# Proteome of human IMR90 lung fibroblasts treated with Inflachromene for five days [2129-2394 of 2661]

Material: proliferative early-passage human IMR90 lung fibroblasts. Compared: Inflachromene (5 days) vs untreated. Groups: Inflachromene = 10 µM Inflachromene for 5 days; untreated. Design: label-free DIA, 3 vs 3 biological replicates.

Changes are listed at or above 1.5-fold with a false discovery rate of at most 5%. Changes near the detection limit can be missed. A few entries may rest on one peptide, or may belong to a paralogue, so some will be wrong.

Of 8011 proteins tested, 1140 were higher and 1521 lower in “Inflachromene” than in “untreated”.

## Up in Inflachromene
gene_name,protein_id,protein_name,fold
SRM,P19623,Spermidine synthase,1.6-fold
SURF6,O75683,Surfeit locus protein 6,1.6-fold
RETREG3,Q86VR2,Reticulophagy regulator 3,1.6-fold
PRDX5,P30044,"Peroxiredoxin-5, mitochondrial",1.6-fold
UBE2G2,P60604,Ubiquitin-conjugating enzyme E2 G2,1.6-fold
FBXO3,Q9UK99,F-box only protein 3,1.6-fold
SLC30A5,Q8TAD4,Proton-coupled zinc antiporter SLC30A5,1.6-fold
CYB5R3,P00387,NADH-cytochrome b5 reductase 3,1.6-fold
SNRPC,P09234,U1 small nuclear ribonucleoprotein C,1.6-fold
MRPL11,Q9Y3B7,Large ribosomal subunit protein uL11m,1.6-fold
XXYLT1,Q8NBI6,Xyloside xylosyltransferase 1,1.6-fold
MRPL35,Q9NZE8,Large ribosomal subunit protein bL35m,1.5-fold
ERGIC1,Q969X5,Endoplasmic reticulum-Golgi intermediate compartment protein 1,1.5-fold
ABCD3,P28288,ATP-binding cassette sub-family D member 3,1.5-fold
TMEM230,Q96A57,Transmembrane protein 230,1.5-fold
COPRS,Q9NQ92,Coordinator of PRMT5 and differentiation stimulator,1.5-fold
NT5C,Q8TCD5,"5'(3')-deoxyribonucleotidase, cytosolic type",1.5-fold
SLC9A7,Q96T83,Sodium/hydrogen exchanger 7,1.5-fold
ATPAF2,Q8N5M1,ATP synthase mitochondrial F1 complex assembly factor 2,1.5-fold
RNASEL,Q05823,2-5A-dependent ribonuclease,1.5-fold
UQCR11,O14957,Cytochrome b-c1 complex subunit 10,1.5-fold
MCU,Q8NE86,"Calcium uniporter protein, mitochondrial",1.5-fold
ATP6V1A,P38606,V-type proton ATPase catalytic subunit A,1.5-fold
BSDC1,Q9NW68,BSD domain-containing protein 1,1.5-fold
AGFG1,P52594,Arf-GAP domain and FG repeat-containing protein 1,1.5-fold
RAP1A,P62834,Ras-related protein Rap-1A,1.5-fold
TPMT,P51580,Thiopurine S-methyltransferase,1.5-fold
TRIM4,Q9C037,E3 ubiquitin-protein ligase TRIM4,1.5-fold
SNX30,Q5VWJ9,Sorting nexin-30,1.5-fold
SLC39A13,Q96H72,Zinc transporter ZIP13,1.5-fold
ZNRD2,O60232,Protein ZNRD2,1.5-fold
MRS2,Q9HD23,"Magnesium transporter MRS2 homolog, mitochondrial",1.5-fold
NDUFAF3,Q9BU61,NADH dehydrogenase [ubiquinone] 1 alpha subcomplex assembly factor 3,1.5-fold
ST6GALNAC4,Q9H4F1,"Alpha-N-acetyl-neuraminyl-2,3-beta-galactosyl-1,3-N-acetyl-galactosaminide alpha-2,6-sialyltransferase",1.5-fold
PLPBP,O94903,Pyridoxal phosphate homeostasis protein,1.5-fold
PRKG1,Q13976,cGMP-dependent protein kinase 1,1.5-fold
COMMD10,Q9Y6G5,COMM domain-containing protein 10,1.5-fold
MRPL51,Q4U2R6,Large ribosomal subunit protein mL51,1.5-fold
CLCN3,P51790,H(+)/Cl(-) exchange transporter 3,1.5-fold
DHRS1,Q96LJ7,Dehydrogenase/reductase SDR family member 1,1.5-fold
PAAF1,Q9BRP4,Proteasomal ATPase-associated factor 1,1.5-fold
PPP6R2,O75170,Serine/threonine-protein phosphatase 6 regulatory subunit 2,1.5-fold
HSPE1,P61604,"10 kDa heat shock protein, mitochondrial",1.5-fold
YRDC,Q86U90,Threonylcarbamoyl-AMP synthase,1.5-fold
SARS1,P49591,"Serine--tRNA ligase, cytoplasmic",1.5-fold
RTL8A,Q9BWD3,Retrotransposon Gag-like protein 8A,1.5-fold
SMIM10L1,P0DMW3,Small integral membrane protein 10-like protein 1,1.5-fold
CHP1,Q99653,Calcineurin B homologous protein 1,1.5-fold
PEG10,Q86TG7,Retrotransposon-derived protein PEG10,1.5-fold
MFSD4B,Q5TF39,Sodium-dependent glucose transporter 1,1.5-fold
PSME4,Q14997,Proteasome activator complex subunit 4,1.5-fold
RER1,O15258,Protein RER1,1.5-fold
NDUFB7,P17568,NADH dehydrogenase [ubiquinone] 1 beta subcomplex subunit 7,1.5-fold
KIAA0930,Q6ICG6,Uncharacterized protein KIAA0930,1.5-fold
PIN1,Q13526,Peptidyl-prolyl cis-trans isomerase NIMA-interacting 1,1.5-fold
PSMB3,P49720,Proteasome subunit beta type-3,1.5-fold
NAA30,Q147X3,N-alpha-acetyltransferase 30,1.5-fold
GGT7,Q9UJ14,Glutathione hydrolase 7,1.5-fold
NUDT11,Q96G61,Diphosphoinositol polyphosphate phosphohydrolase 3-beta,1.5-fold
GID8,Q9NWU2,Glucose-induced degradation protein 8 homolog,1.5-fold
MDH2,P40926,"Malate dehydrogenase, mitochondrial",1.5-fold
GNAS,GNAS,,1.5-fold
REXO4,Q9GZR2,RNA exonuclease 4,1.5-fold
TXNDC12,O95881,Thioredoxin domain-containing protein 12,1.5-fold
TIMM29,Q9BSF4,Mitochondrial import inner membrane translocase subunit Tim29,1.5-fold
NIT2,Q9NQR4,Omega-amidase NIT2,1.5-fold
UBFD1,O14562,Ubiquitin domain-containing protein UBFD1,1.5-fold
TAMM41,Q96BW9,"Phosphatidate cytidylyltransferase, mitochondrial",1.5-fold
WDR37,Q9Y2I8,WD repeat-containing protein 37,1.5-fold
BANF1,O75531,Barrier-to-autointegration factor,1.5-fold
ZMPSTE24,O75844,CAAX prenyl protease 1 homolog,1.5-fold
BRK1,Q8WUW1,Protein BRICK1,1.5-fold
PCCB,P05166,"Propionyl-CoA carboxylase beta chain, mitochondrial",1.5-fold
KIAA1217,Q5T5P2,Sickle tail protein homolog,1.5-fold
HIF1AN,Q9NWT6,Hypoxia-inducible factor 1-alpha inhibitor,1.5-fold
CHMP3,Q9Y3E7,Charged multivesicular body protein 3,1.5-fold
ATP6V1H,Q9UI12,V-type proton ATPase subunit H,1.5-fold
COMMD1,Q8N668,COMM domain-containing protein 1,1.5-fold
UFC1,Q9Y3C8,Ubiquitin-fold modifier-conjugating enzyme 1,1.5-fold
ADI1,Q9BV57,Acireductone dioxygenase,1.5-fold
DCAKD,Q8WVC6,Dephospho-CoA kinase domain-containing protein,1.5-fold
ARSB,P15848,Arylsulfatase B,1.5-fold
MAGT1,Q9H0U3,Dolichyl-diphosphooligosaccharide--protein glycosyltransferase subunit MAGT1,1.5-fold
PITPNA,Q00169,Phosphatidylinositol transfer protein alpha isoform,1.5-fold
ABHD14B,Q96IU4,Putative protein-lysine deacylase ABHD14B,1.5-fold
MECR,Q9BV79,"Enoyl-[acyl-carrier-protein] reductase, mitochondrial",1.5-fold
ADA,P00813,Adenosine deaminase,1.5-fold
NDUFA2,O43678,NADH dehydrogenase [ubiquinone] 1 alpha subcomplex subunit 2,1.5-fold
TMTC3,Q6ZXV5,Protein O-mannosyl-transferase TMTC3,1.5-fold
PARL,Q9H300,"Presenilin-associated rhomboid-like protein, mitochondrial",1.5-fold
DFFA,O00273,DNA fragmentation factor subunit alpha,1.5-fold
EGLN1,Q9GZT9,Egl nine homolog 1,1.5-fold
GDI1,P31150,Rab GDP dissociation inhibitor alpha,1.5-fold
PGK1,P00558,Phosphoglycerate kinase 1,1.5-fold
TMEM161A,Q9NX61,Transmembrane protein 161A,1.5-fold
DNAJC30,Q96LL9,"DnaJ homolog subfamily C member 30, mitochondrial",1.5-fold
BNIP1,Q12981,Vesicle transport protein SEC20,1.5-fold
TSNAX,Q99598,Translin-associated protein X,1.5-fold
NME4,O00746,"Nucleoside diphosphate kinase, mitochondrial",1.5-fold
PSMA5,P28066,Proteasome subunit alpha type-5,1.5-fold
APIP,Q96GX9,Methylthioribulose-1-phosphate dehydratase,1.5-fold
TRAPPC5,Q8IUR0,Trafficking protein particle complex subunit 5,1.5-fold
EIF3J,O75822,Eukaryotic translation initiation factor 3 subunit J,1.5-fold
TMEM33,P57088,Transmembrane protein 33,1.5-fold
MRPL40,Q9NQ50,Large ribosomal subunit protein mL40,1.5-fold
CUL5,Q93034,Cullin-5,1.5-fold
SLC39A7,Q92504,Zinc transporter SLC39A7,1.5-fold
STIM1,Q13586,Stromal interaction molecule 1,1.5-fold
GDPGP1,Q6ZNW5,GDP-D-glucose phosphorylase 1,1.5-fold
SLC4A4,Q9Y6R1,Electrogenic sodium bicarbonate cotransporter 1,1.5-fold
CTDNEP1,O95476,CTD nuclear envelope phosphatase 1,1.5-fold
RTN4,Q9NQC3,Reticulon-4,1.5-fold
CYC1,P08574,"Cytochrome c1, heme protein, mitochondrial",1.5-fold
LNPK,Q9C0E8,Endoplasmic reticulum junction formation protein lunapark,1.5-fold
PPTC7,Q8NI37,Protein phosphatase PTC7 homolog,1.5-fold
PPIB,P23284,Peptidyl-prolyl cis-trans isomerase B,1.5-fold
NUBPL,Q8TB37,Iron-sulfur cluster transfer protein NUBPL,1.5-fold
TRAF6,Q9Y4K3,TNF receptor-associated factor 6,1.5-fold
SEL1L3,Q68CR1,Protein sel-1 homolog 3,1.5-fold
STXBP3,O00186,Syntaxin-binding protein 3,1.5-fold
FKBP7,Q9Y680,Peptidyl-prolyl cis-trans isomerase FKBP7,1.5-fold
PEX16,Q9Y5Y5,Peroxisomal membrane protein PEX16,1.5-fold
IDH3G,P51553,"Isocitrate dehydrogenase [NAD] subunit gamma, mitochondrial",1.5-fold
PAXX,Q9BUH6,Protein PAXX,1.5-fold
ANKFY1,Q9P2R3,Rabankyrin-5,1.5-fold
SYNC,Q9H7C4,Syncoilin,1.5-fold
NUMB,P49757,Protein numb homolog,1.5-fold
MYL6,P60660,Myosin light polypeptide 6,1.5-fold
MRPL48,Q96GC5,Large ribosomal subunit protein mL48,1.5-fold
TFAM,Q00059,"Transcription factor A, mitochondrial",1.5-fold
HAGH,Q16775,"Hydroxyacylglutathione hydrolase, mitochondrial",1.5-fold
RAB11FIP5,Q9BXF6,Rab11 family-interacting protein 5,1.5-fold
ATP5F1C,P36542,"ATP synthase F(1) complex subunit gamma, mitochondrial",1.5-fold

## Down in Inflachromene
gene,accession,protein_name,fold
AGGF1,Q8N302,Angiogenic factor with G patch and FHA domains 1,1.7-fold
CHTF8,P0CG13,Chromosome transmission fidelity protein 8 homolog,1.7-fold
NUDT15,Q9NV35,Nucleotide triphosphate diphosphatase NUDT15,1.7-fold
DNTTIP2,Q5QJE6,Deoxynucleotidyltransferase terminal-interacting protein 2,1.7-fold
MINDY2,Q8NBR6,Ubiquitin carboxyl-terminal hydrolase MINDY-2,1.7-fold
PCBP3,P57721,Poly(rC)-binding protein 3,1.7-fold
DTX2,Q86UW9,Probable E3 ubiquitin-protein ligase DTX2,1.7-fold
SMAD5,Q99717,Mothers against decapentaplegic homolog 5,1.7-fold
LAMA1,P25391,Laminin subunit alpha-1,1.7-fold
SDC2,P34741,Syndecan-2,1.7-fold
SAP30,O75446,Histone deacetylase complex subunit SAP30,1.7-fold
PCF11,O94913,Pre-mRNA cleavage complex 2 protein Pcf11,1.7-fold
OSBPL8,Q9BZF1,Oxysterol-binding protein-related protein 8,1.7-fold
LOX,P28300,Protein-lysine 6-oxidase,1.7-fold
PHAX,Q9H814,Phosphorylated adapter RNA export protein,1.7-fold
SPATA5,SPATA5,,1.7-fold
ZFAND6,Q6FIF0,AN1-type zinc finger protein 6,1.7-fold
TMEM59,Q9BXS4,Transmembrane protein 59,1.7-fold
UBAP2,Q5T6F2,Ubiquitin-associated protein 2,1.7-fold
PLEKHJ1,Q9NW61,Pleckstrin homology domain-containing family J member 1,1.7-fold
LENG8,Q96PV6,Leukocyte receptor cluster member 8,1.7-fold
MORF4L1,Q9UBU8,Mortality factor 4-like protein 1,1.7-fold
SMARCA2,P51531,SWI/SNF-related matrix-associated actin-dependent regulator of chromatin subfamily A member 2,1.7-fold
EMSY,Q7Z589,BRCA2-interacting transcriptional repressor EMSY,1.7-fold
NOLC1,Q14978,Nucleolar and coiled-body phosphoprotein 1,1.7-fold
STING1,Q86WV6,Stimulator of interferon genes protein,1.7-fold
DDX24,Q9GZR7,ATP-dependent RNA helicase DDX24,1.7-fold
B4GALT4,O60513,"Beta-1,4-galactosyltransferase 4",1.7-fold
SLC2A10,O95528,"Solute carrier family 2, facilitated glucose transporter member 10",1.7-fold
SPOUT1,Q5T280,28S rRNA (uridine-N(3))-methyltransferase,1.7-fold
CEP350,Q5VT06,Centrosome-associated protein 350,1.7-fold
CCNL2,Q96S94,Cyclin-L2,1.7-fold
MAGED4B,MAGED4B,,1.7-fold
DIP2A,Q14689,Disco-interacting protein 2 homolog A,1.7-fold
SLC39A14,Q15043,Metal cation symporter ZIP14,1.7-fold
WWP2,O00308,NEDD4-like E3 ubiquitin-protein ligase WWP2,1.7-fold
RAD50,Q92878,DNA repair protein RAD50,1.7-fold
CABIN1,Q9Y6J0,Calcineurin-binding protein cabin-1,1.7-fold
SUGP2,Q8IX01,SURP and G-patch domain-containing protein 2,1.7-fold
MED13L,Q71F56,Mediator of RNA polymerase II transcription subunit 13-like,1.7-fold
ASH2L,Q9UBL3,Set1/Ash2 histone methyltransferase complex subunit ASH2,1.7-fold
CWC22,Q9HCG8,Pre-mRNA-splicing factor CWC22 homolog,1.7-fold
SDAD1,Q9NVU7,Protein SDA1 homolog,1.7-fold
SSRP1,Q08945,FACT complex subunit SSRP1,1.7-fold
GNAI3,P08754,Guanine nucleotide-binding protein G(i) subunit alpha-3,1.7-fold
CDC5L,Q99459,Cell division cycle 5-like protein,1.7-fold
VAT1L,Q9HCJ6,Synaptic vesicle membrane protein VAT-1 homolog-like,1.7-fold
CSE1L,P55060,Exportin-2,1.7-fold
DTX3L,Q8TDB6,E3 ubiquitin-protein ligase DTX3L,1.7-fold
UIMC1,Q96RL1,BRCA1-A complex subunit RAP80,1.7-fold
NSUN5,Q96P11,28S rRNA (cytosine-C(5))-methyltransferase,1.7-fold
NDN,Q99608,Necdin,1.7-fold
C2CD5,Q86YS7,C2 domain-containing protein 5,1.7-fold
CCDC71L,Q8N9Z2,Coiled-coil domain-containing protein 71L,1.7-fold
ZNF768,Q9H5H4,Zinc finger protein 768,1.7-fold
C5orf24,Q7Z6I8,UPF0461 protein C5orf24,1.7-fold
DNAJB6,O75190,DnaJ homolog subfamily B member 6,1.7-fold
CORO1A,P31146,Coronin-1A,1.7-fold
MTHFD1,P11586,"C-1-tetrahydrofolate synthase, cytoplasmic",1.7-fold
AGTPBP1,Q9UPW5,Cytosolic carboxypeptidase 1,1.7-fold
NHLRC3,Q5JS37,NHL repeat-containing protein 3,1.7-fold
SOX9,P48436,Transcription factor SOX-9,1.7-fold
ABCB10,Q9NRK6,"ATP-binding cassette sub-family B member 10, mitochondrial",1.7-fold
PBX2,P40425,Pre-B-cell leukemia transcription factor 2,1.7-fold
OSGEPL1,Q9H4B0,"tRNA N6-adenosine threonylcarbamoyltransferase, mitochondrial",1.7-fold
CAPRIN1,Q14444,Caprin-1,1.7-fold
DBR1,Q9UK59,Lariat debranching enzyme,1.7-fold
CEP89,Q96ST8,Centrosomal protein of 89 kDa,1.7-fold
PAN2,Q504Q3,PAN2-PAN3 deadenylation complex catalytic subunit PAN2,1.7-fold
NCOA4,Q13772,Nuclear receptor coactivator 4,1.7-fold
KDM5A,P29375,Lysine-specific demethylase 5A,1.7-fold
MPHOSPH8,Q99549,M-phase phosphoprotein 8,1.7-fold
GLT8D1,Q68CQ7,Glycosyltransferase 8 domain-containing protein 1,1.7-fold
PAMR1,Q6UXH9,Inactive serine protease PAMR1,1.7-fold
POT1,Q9NUX5,Protection of telomeres protein 1,1.7-fold
RIOK2,Q9BVS4,Serine/threonine-protein kinase RIO2,1.7-fold
CCDC59,Q9P031,Thyroid transcription factor 1-associated protein 26,1.7-fold
WAC,Q9BTA9,WW domain-containing adapter protein with coiled-coil,1.7-fold
EVL,Q9UI08,Ena/VASP-like protein,1.7-fold
ILKAP,Q9H0C8,Integrin-linked kinase-associated serine/threonine phosphatase 2C,1.7-fold
CRMP1,Q14194,Dihydropyrimidinase-related protein 1,1.7-fold
NOM1,Q5C9Z4,Nucleolar MIF4G domain-containing protein 1,1.7-fold
MAU2,Q9Y6X3,MAU2 chromatid cohesion factor homolog,1.7-fold
USP28,Q96RU2,Ubiquitin carboxyl-terminal hydrolase 28,1.7-fold
ZDHHC20,Q5W0Z9,Palmitoyltransferase ZDHHC20,1.7-fold
STK4,Q13043,Serine/threonine-protein kinase 4,1.7-fold
CAPG,P40121,Macrophage-capping protein,1.7-fold
DAXX,Q9UER7,Death domain-associated protein 6,1.7-fold
DERPC,P0CG12,Decreased expression in renal and prostate cancer protein,1.7-fold
PLCXD1,Q9NUJ7,PI-PLC X domain-containing protein 1,1.7-fold
FAR1,Q8WVX9,Fatty acyl-CoA reductase 1,1.7-fold
PLXNA1,Q9UIW2,Plexin-A1,1.7-fold
SEMA3C,Q99985,Semaphorin-3C,1.7-fold
TRRAP,Q9Y4A5,Transformation/transcription domain-associated protein,1.7-fold
MPHOSPH10,O00566,U3 small nucleolar ribonucleoprotein protein MPP10,1.7-fold
ZBTB38,Q8NAP3,Zinc finger and BTB domain-containing protein 38,1.7-fold
RFX5,P48382,DNA-binding protein RFX5,1.7-fold
IFT88,Q13099,Intraflagellar transport protein 88 homolog,1.7-fold
ZC3HAV1,Q7Z2W4,Zinc finger CCCH-type antiviral protein 1,1.7-fold
MAGED2,Q9UNF1,Melanoma-associated antigen D2,1.7-fold
ETV3,P41162,ETS translocation variant 3,1.7-fold
DIS3L,Q8TF46,DIS3-like exonuclease 1,1.7-fold
MBD3,O95983,Methyl-CpG-binding domain protein 3,1.7-fold
POLDIP3,Q9BY77,Polymerase delta-interacting protein 3,1.7-fold
TTI1,O43156,TELO2-interacting protein 1 homolog,1.7-fold
CDC73,Q6P1J9,Parafibromin,1.7-fold
SPEN,Q96T58,Msx2-interacting protein,1.7-fold
KAT2A,Q92830,Histone acetyltransferase KAT2A,1.7-fold
POLR1G,O15446,DNA-directed RNA polymerase I subunit RPA34,1.7-fold
B4GALT3,O60512,"Beta-1,4-galactosyltransferase 3",1.7-fold
MDN1,Q9NU22,Midasin,1.7-fold
ZMYM1,Q5SVZ6,Zinc finger MYM-type protein 1,1.7-fold
CELF2,O95319,CUGBP Elav-like family member 2,1.6-fold
DCUN1D4,Q92564,DCN1-like protein 4,1.6-fold
BST1,Q10588,ADP-ribosyl cyclase/cyclic ADP-ribose hydrolase 2,1.6-fold
RNPC3,Q96LT9,RNA-binding region-containing protein 3,1.6-fold
BCL9,O00512,B-cell CLL/lymphoma 9 protein,1.6-fold
ADAMTS2,O95450,A disintegrin and metalloproteinase with thrombospondin motifs 2,1.6-fold
MBD4,O95243,Methyl-CpG-binding domain protein 4,1.6-fold
KBTBD6,Q86V97,Kelch repeat and BTB domain-containing protein 6,1.6-fold
ZNF148,Q9UQR1,Zinc finger protein 148,1.6-fold
GPATCH1,Q9BRR8,G patch domain-containing protein 1,1.6-fold
CHSY1,Q86X52,Chondroitin sulfate synthase 1,1.6-fold
TOP1,P11387,DNA topoisomerase 1,1.6-fold
CTR9,Q6PD62,RNA polymerase-associated protein CTR9 homolog,1.6-fold
TRAF3IP1,Q8TDR0,TRAF3-interacting protein 1,1.6-fold
ZNF800,Q2TB10,Zinc finger protein 800,1.6-fold
TENM3,Q9P273,Teneurin-3,1.6-fold
NFIL3,Q16649,Nuclear factor interleukin-3-regulated protein,1.6-fold
LRIG1,Q96JA1,Leucine-rich repeats and immunoglobulin-like domains protein 1,1.6-fold
THOC3,Q96J01,THO complex subunit 3,1.6-fold
BCAR3,O75815,Breast cancer anti-estrogen resistance protein 3,1.6-fold
HIRA,P54198,Protein HIRA,1.6-fold